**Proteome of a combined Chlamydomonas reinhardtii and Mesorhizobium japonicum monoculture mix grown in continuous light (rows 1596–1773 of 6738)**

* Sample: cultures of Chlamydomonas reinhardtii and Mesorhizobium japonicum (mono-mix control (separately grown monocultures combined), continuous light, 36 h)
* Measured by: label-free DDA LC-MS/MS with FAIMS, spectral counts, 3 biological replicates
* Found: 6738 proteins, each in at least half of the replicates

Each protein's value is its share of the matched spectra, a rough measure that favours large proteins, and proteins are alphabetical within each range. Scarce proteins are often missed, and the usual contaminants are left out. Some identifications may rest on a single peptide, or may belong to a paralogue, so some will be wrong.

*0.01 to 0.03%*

| id | protein | matched species |
| --- | --- | --- |
| ARL3 | ADP-ribosylation factor-like protein 3 | Chlamydomonas reinhardtii |
| aroQ | 3-dehydroquinate dehydratase | Mesorhizobium japonicum |
| CHLRE_01g004450v5 | Uncharacterized protein | Chlamydomonas reinhardtii |
| CHLRE_01g005850v5 | Corrinoid adenosyltransferase MMAB | Chlamydomonas reinhardtii |
| CHLRE_01g010700v5 | t-SNARE coiled-coil homology domain-containing protein | Chlamydomonas reinhardtii |
| CHLRE_01g011100v5 | Terpene cyclase/mutase family member | Chlamydomonas reinhardtii |
| CHLRE_01g020950v5 | Ribosome biogenesis regulatory protein | Chlamydomonas reinhardtii |
| CHLRE_01g025500v5 | Uncharacterized protein | Chlamydomonas reinhardtii |
| CHLRE_01g028500v5 | Uncharacterized protein | Chlamydomonas reinhardtii |
| CHLRE_01g047550v5 | Uncharacterized protein | Chlamydomonas reinhardtii |
| CHLRE_01g050150v5 | NADH:flavin oxidoreductase/NADH oxidase N-terminal domain-containing protein | Chlamydomonas reinhardtii |
| CHLRE_02g073900v5 | Uncharacterized protein | Chlamydomonas reinhardtii |
| CHLRE_02g092500v5 | Upf1 domain-containing protein | Chlamydomonas reinhardtii |
| CHLRE_02g092550v5 | STI1 domain-containing protein | Chlamydomonas reinhardtii |
| CHLRE_02g094100v5 | Thioredoxin domain-containing protein | Chlamydomonas reinhardtii |
| CHLRE_02g095069v5 | Nuclear thiol peroxidase | Chlamydomonas reinhardtii |
| CHLRE_02g095082v5 | Nucleosome assembly protein | Chlamydomonas reinhardtii |
| CHLRE_02g103000v5 | Methyltransferase FkbM domain-containing protein | Chlamydomonas reinhardtii |
| CHLRE_02g105500v5 | Peptidase M20 dimerisation domain-containing protein | Chlamydomonas reinhardtii |
| CHLRE_02g111800v5 | Uncharacterized protein | Chlamydomonas reinhardtii |
| CHLRE_02g118600v5 | Uncharacterized protein | Chlamydomonas reinhardtii |
| CHLRE_02g119700v5 | Glycoside hydrolase family 42 N-terminal domain-containing protein | Chlamydomonas reinhardtii |
| CHLRE_02g141100v5 | Uncharacterized protein | Chlamydomonas reinhardtii |
| CHLRE_03g154950v5 | Uncharacterized protein | Chlamydomonas reinhardtii |
| CHLRE_03g162550v5 | Nucleoside phosphorylase domain-containing protein | Chlamydomonas reinhardtii |
| CHLRE_03g167550v5 | Centrosomal protein of 290kDa coiled-coil region domain-containing protein | Chlamydomonas reinhardtii |
| CHLRE_03g169900v5 | CR008 protein | Chlamydomonas reinhardtii |
| CHLRE_03g172000v5 | 3-oxoacyl-[acyl-carrier-protein] reductase | Chlamydomonas reinhardtii |
| CHLRE_03g176651v5 | MPN domain-containing protein | Chlamydomonas reinhardtii |
| CHLRE_03g178400v5 | Uncharacterized protein | Chlamydomonas reinhardtii |
| CHLRE_03g185250v5 | Starch synthase, chloroplastic/amyloplastic | Chlamydomonas reinhardtii |
| CHLRE_03g201400v5 | PPM-type phosphatase domain-containing protein | Chlamydomonas reinhardtii |
| CHLRE_04g221550v5 | Uncharacterized protein | Chlamydomonas reinhardtii |
| CHLRE_04g224150v5 | glycerol kinase | Chlamydomonas reinhardtii |
| CHLRE_04g225900v5 | Uncharacterized protein | Chlamydomonas reinhardtii |
| CHLRE_05g230850v5 | Uncharacterized protein | Chlamydomonas reinhardtii |
| CHLRE_05g234651v5 | Glucose-6-phosphate 1-epimerase | Chlamydomonas reinhardtii |
| CHLRE_05g238900v5 | RNA helicase | Chlamydomonas reinhardtii |
| CHLRE_05g247950v5 | Uncharacterized protein | Chlamydomonas reinhardtii |
| CHLRE_06g250450v5 | Uncharacterized protein | Chlamydomonas reinhardtii |
| CHLRE_06g256250v5 | Maintenance of Photosystem II under High light 2 C-terminal domain-containing protein | Chlamydomonas reinhardtii |
| CHLRE_06g257150v5 | Uncharacterized protein | Chlamydomonas reinhardtii |
| CHLRE_06g261450v5 | Uncharacterized protein | Chlamydomonas reinhardtii |
| CHLRE_06g268450v5 | Uncharacterized protein | Chlamydomonas reinhardtii |
| CHLRE_06g271700v5 | Peptidase M20 dimerisation domain-containing protein | Chlamydomonas reinhardtii |
| CHLRE_06g273500v5 | Apyrase | Chlamydomonas reinhardtii |
| CHLRE_06g279750v5 | Methionine aminopeptidase | Chlamydomonas reinhardtii |
| CHLRE_06g283634v5 | EF-hand domain-containing protein | Chlamydomonas reinhardtii |
| CHLRE_06g295700v5 | DNA replication licensing factor MCM3 | Chlamydomonas reinhardtii |
| CHLRE_06g296500v5 | Uncharacterized protein | Chlamydomonas reinhardtii |
| CHLRE_06g296983v5 | SUMO-activating enzyme subunit | Chlamydomonas reinhardtii |
| CHLRE_06g297400v5 | Enoyl reductase (ER) domain-containing protein | Chlamydomonas reinhardtii |
| CHLRE_06g299800v5 | AMP-dependent synthetase/ligase domain-containing protein | Chlamydomonas reinhardtii |
| CHLRE_06g304800v5 | Epidermal growth factor receptor substrate 15 | Chlamydomonas reinhardtii |
| CHLRE_06g310950v5 | FAD dependent oxidoreductase domain-containing protein | Chlamydomonas reinhardtii |
| CHLRE_07g314650v5 | Uncharacterized protein | Chlamydomonas reinhardtii |
| CHLRE_07g315700v5 | peptidylprolyl isomerase | Chlamydomonas reinhardtii |
| CHLRE_07g315900v5 | GOLD domain-containing protein | Chlamydomonas reinhardtii |
| CHLRE_07g319100v5 | Prostaglandin E synthase 2 | Chlamydomonas reinhardtii |
| CHLRE_07g325748v5 | 5-oxoprolinase | Chlamydomonas reinhardtii |
| CHLRE_07g330300v5 | RRM domain-containing protein | Chlamydomonas reinhardtii |
| CHLRE_07g332500v5 | Glycosyltransferase | Chlamydomonas reinhardtii |
| CHLRE_07g340050v5 | Nuclear/nucleolar GTPase 2 | Chlamydomonas reinhardtii |
| CHLRE_07g344600v5 | D-3-phosphoglycerate dehydrogenase | Chlamydomonas reinhardtii |
| CHLRE_07g357350v5 | Nitrogen regulatory protein PII | Chlamydomonas reinhardtii |
| CHLRE_08g360900v5 | Uncharacterized protein | Chlamydomonas reinhardtii |
| CHLRE_08g360950v5 | Uncharacterized protein | Chlamydomonas reinhardtii |
| CHLRE_08g365400v5 | 50S ribosomal protein L31 | Chlamydomonas reinhardtii |
| CHLRE_08g366400v5 | Ubiquitin receptor RAD23 | Chlamydomonas reinhardtii |
| CHLRE_08g367600v5 | Cysteine synthase | Chlamydomonas reinhardtii |
| CHLRE_08g370601v5 | Uncharacterized protein | Chlamydomonas reinhardtii |
| CHLRE_08g375084v5 | PWI domain-containing protein | Chlamydomonas reinhardtii |
| CHLRE_08g380000v5 | Sulfatase-modifying factor enzyme-like domain-containing protein | Chlamydomonas reinhardtii |
| CHLRE_09g386200v5 | RNA-editing substrate-binding complex 6 protein domain-containing protein | Chlamydomonas reinhardtii |
| CHLRE_09g386743v5 | Uncharacterized protein | Chlamydomonas reinhardtii |
| CHLRE_09g397900v5 | Cleft lip and palate associated transmembrane protein | Chlamydomonas reinhardtii |
| CHLRE_09g402950v5 | Armadillo-like repeats domain-containing protein | Chlamydomonas reinhardtii |
| CHLRE_09g404000v5 | Thylakoid lumenal 17.4 kDa protein, chloroplastic | Chlamydomonas reinhardtii |
| CHLRE_09g404650v5 | Vacuolar protein sorting-associated protein 51 homolog | Chlamydomonas reinhardtii |
| CHLRE_10g422000v5 | tRNA (guanine(26)-N(2))-dimethyltransferase | Chlamydomonas reinhardtii |
| CHLRE_10g435850v5 | Ketopantoate reductase N-terminal domain-containing protein | Chlamydomonas reinhardtii |
| CHLRE_10g436500v5 | Survival protein SurE-like phosphatase/nucleotidase domain-containing protein | Chlamydomonas reinhardtii |
| CHLRE_10g439550v5 | Oxidation resistance protein 1 | Chlamydomonas reinhardtii |
| CHLRE_10g450879v5 | Brix domain-containing protein | Chlamydomonas reinhardtii |
| CHLRE_10g456000v5 | NAD(P)H dehydrogenase (quinone) | Chlamydomonas reinhardtii |
| CHLRE_10g461900v5 | NADP-dependent oxidoreductase domain-containing protein | Chlamydomonas reinhardtii |
| CHLRE_10g463300v5 | DUF7906 domain-containing protein | Chlamydomonas reinhardtii |
| CHLRE_11g467597v5 | ABC transporter domain-containing protein | Chlamydomonas reinhardtii |
| CHLRE_11g467647v5 | COP9 signalosome complex subunit 6 | Chlamydomonas reinhardtii |
| CHLRE_12g483650v5 | Protein kinase domain-containing protein | Chlamydomonas reinhardtii |
| CHLRE_12g486300v5 | Photosystem I reaction center subunit XI, chloroplastic | Chlamydomonas reinhardtii |
| CHLRE_12g492750v5 | CBM20 domain-containing protein | Chlamydomonas reinhardtii |
| CHLRE_12g513150v5 | DEK-C domain-containing protein | Chlamydomonas reinhardtii |
| CHLRE_12g522800v5 | Uncharacterized protein | Chlamydomonas reinhardtii |
| CHLRE_12g523150v5 | Prefoldin subunit 5 | Chlamydomonas reinhardtii |
| CHLRE_12g528700v5 | Uncharacterized protein | Chlamydomonas reinhardtii |
| CHLRE_12g534450v5 | Uncharacterized protein | Chlamydomonas reinhardtii |
| CHLRE_12g538150v5 | Chloride conductance regulatory protein ICln | Chlamydomonas reinhardtii |
| CHLRE_12g555150v5 | Putative NADH:ubiquinone oxidoreductase 17.8 kDa subunit | Chlamydomonas reinhardtii |
| CHLRE_12g558450v5 | spermidine synthase | Chlamydomonas reinhardtii |
| CHLRE_13g565750v5 | Tr-type G domain-containing protein | Chlamydomonas reinhardtii |
| CHLRE_13g573800v5 | Uridine kinase | Chlamydomonas reinhardtii |
| CHLRE_13g582800v5 | ATP-grasp domain-containing protein | Chlamydomonas reinhardtii |
| CHLRE_13g592050v5 | allantoinase | Chlamydomonas reinhardtii |
| CHLRE_13g602350v5 | indole-3-glycerol-phosphate synthase | Chlamydomonas reinhardtii |
| CHLRE_13g602650v5 | Rhodanese domain-containing protein | Chlamydomonas reinhardtii |
| CHLRE_13g605650v5 | Aldehyde dehydrogenase domain-containing protein | Chlamydomonas reinhardtii |
| CHLRE_13g607050v5 | Sulfurtransferase | Chlamydomonas reinhardtii |
| CHLRE_13g607300v5 | Mitogen-activated protein kinase | Chlamydomonas reinhardtii |
| CHLRE_14g608800v5 | Chlorophyll b reductase | Chlamydomonas reinhardtii |
| CHLRE_14g633650v5 | PRP1 splicing factor N-terminal domain-containing protein | Chlamydomonas reinhardtii |
| CHLRE_15g640250v5 | 60S ribosomal export protein NMD3 | Chlamydomonas reinhardtii |
| CHLRE_16g664450v5 | ENTH domain-containing protein | Chlamydomonas reinhardtii |
| CHLRE_16g665200v5 | Uncharacterized protein | Chlamydomonas reinhardtii |
| CHLRE_16g665650v5 | Hflx-type G domain-containing protein | Chlamydomonas reinhardtii |
| CHLRE_16g672385v5 | histidinol-phosphate transaminase | Chlamydomonas reinhardtii |
| CHLRE_16g673700v5 | Bms1-type G domain-containing protein | Chlamydomonas reinhardtii |
| CHLRE_16g676550v5 | Uncharacterized protein | Chlamydomonas reinhardtii |
| CHLRE_16g677026v5 | Pyruvate dehydrogenase E1 component subunit beta | Chlamydomonas reinhardtii |
| CHLRE_16g677500v5 | Adenylyl-sulfate kinase | Chlamydomonas reinhardtii |
| CHLRE_16g679950v5 | AAA+ ATPase domain-containing protein | Chlamydomonas reinhardtii |
| CHLRE_16g680700v5 | Uncharacterized protein | Chlamydomonas reinhardtii |
| CHLRE_16g685400v5 | Uncharacterized protein | Chlamydomonas reinhardtii |
| CHLRE_16g688302v5 | Uncharacterized protein | Chlamydomonas reinhardtii |
| CHLRE_16g688550v5 | Uncharacterized protein | Chlamydomonas reinhardtii |
| CHLRE_16g690879v5 | Band 7 domain-containing protein | Chlamydomonas reinhardtii |
| CHLRE_16g690950v5 | Pyrrolo-quinoline quinone repeat domain-containing protein | Chlamydomonas reinhardtii |
| CHLRE_16g691552v5 | NADH:ubiquinone reductase (non-electrogenic) | Chlamydomonas reinhardtii |
| CHLRE_17g698450v5 | Uncharacterized protein | Chlamydomonas reinhardtii |
| CHLRE_17g699900v5 | NADP-dependent oxidoreductase domain-containing protein | Chlamydomonas reinhardtii |
| CHLRE_17g708800v5 | Glutathione synthetase | Chlamydomonas reinhardtii |
| CHLRE_17g709850v5 | Probable acetate kinase | Chlamydomonas reinhardtii |
| CHLRE_17g715250v5 | Biotin carboxyl carrier protein of acetyl-CoA carboxylase | Chlamydomonas reinhardtii |
| CHLRE_17g718600v5 | Serine aminopeptidase S33 domain-containing protein | Chlamydomonas reinhardtii |
| CHLRE_17g728100v5 | Peptidase M20 dimerisation domain-containing protein | Chlamydomonas reinhardtii |
| CHLRE_17g728950v5 | CMP/dCMP-type deaminase domain-containing protein | Chlamydomonas reinhardtii |
| CHLRE_17g734450v5 | Uncharacterized protein | Chlamydomonas reinhardtii |
| CHLRE_17g734516v5 | Uncharacterized protein | Chlamydomonas reinhardtii |
| CHLRE_17g744447v5 | P-type ATPase A domain-containing protein | Chlamydomonas reinhardtii |
| CHLRE_26g756797v5 | Proteasome subunit beta | Chlamydomonas reinhardtii |
| dadA1 | D-amino acid dehydrogenase 1 | Mesorhizobium japonicum |
| fhs | Formate--tetrahydrofolate ligase | Mesorhizobium japonicum |
| glmS | Glutamine--fructose-6-phosphate aminotransferase [isomerizing] | Mesorhizobium japonicum |
| hisA | 1-(5-phosphoribosyl)-5-[(5-phosphoribosylamino)methylideneamino] imidazole-4-carboxamide isomerase | Mesorhizobium japonicum |
| mll3163 | Adenine deaminase | Mesorhizobium japonicum |
| pal | Peptidoglycan-associated lipoprotein | Mesorhizobium japonicum |
| prfA | Peptide chain release factor 1 | Mesorhizobium japonicum |
| prs | Ribose-phosphate pyrophosphokinase | Mesorhizobium japonicum |
| Q39618 | SF-assemblin | Chlamydomonas reinhardtii |
| rimP | Ribosome maturation factor RimP | Mesorhizobium japonicum |
| TRXH | Thioredoxin H-type | Chlamydomonas reinhardtii |
| uxuA | Mannonate dehydratase | Mesorhizobium japonicum |
| WP_010909126.1 | aldo/keto reductase | Mesorhizobium japonicum |
| WP_010909770.1 | LL-diaminopimelate aminotransferase | Mesorhizobium japonicum |
| WP_010910115.1 | cobalamin biosynthesis protein CobW | Mesorhizobium japonicum |
| WP_010910268.1 | hydantoinase B/oxoprolinase family protein | Mesorhizobium japonicum |
| WP_010910417.1 | hypothetical protein | Mesorhizobium japonicum |
| WP_010911148.1 | choline ABC transporter ATP-binding protein | Mesorhizobium japonicum |
| WP_010911156.1 | hypothetical protein | Mesorhizobium japonicum |
| WP_010911773.1 | cobaltochelatase subunit CobT | Mesorhizobium japonicum |
| WP_010911937.1 | SRPBCC family protein | Mesorhizobium japonicum |
| WP_010912004.1 | M48 family metalloprotease | Mesorhizobium japonicum |
| WP_010912092.1 | dihydrodipicolinate synthase family protein | Mesorhizobium japonicum |
| WP_010912495.1 | taurine ABC transporter substrate-binding protein | Mesorhizobium japonicum |
| WP_010912729.1 | HlyD family secretion protein | Mesorhizobium japonicum |
| WP_010913082.1 | glycoside hydrolase family 16 protein | Mesorhizobium japonicum |
| WP_010913126.1 | L,D-transpeptidase | Mesorhizobium japonicum |
| WP_010914646.1 | ABC transporter substrate-binding protein | Mesorhizobium japonicum |
| WP_010914796.1 | fumarylacetoacetate hydrolase family protein | Mesorhizobium japonicum |
| WP_010915056.1 | aminopeptidase N | Mesorhizobium japonicum |
| WP_010915832.1 | type IV secretory system conjugative DNA transfer family protein | Mesorhizobium japonicum |
| WP_010915845.1 | DUF1173 family protein | Mesorhizobium japonicum |
| WP_044548330.1 | MexE family multidrug efflux RND transporter periplasmic adaptor subunit | Mesorhizobium japonicum |
| WP_044548691.1 | hypothetical protein | Mesorhizobium japonicum |
| WP_044549054.1 | Xaa-Pro peptidase family protein | Mesorhizobium japonicum |
| WP_080511890.1 | ABC transporter ATP-binding protein/permease | Mesorhizobium japonicum |
| WP_080512014.1 | Fe-S cluster assembly protein SufD | Mesorhizobium japonicum |
| WP_244277619.1 | DUF1134 domain-containing protein | Mesorhizobium japonicum |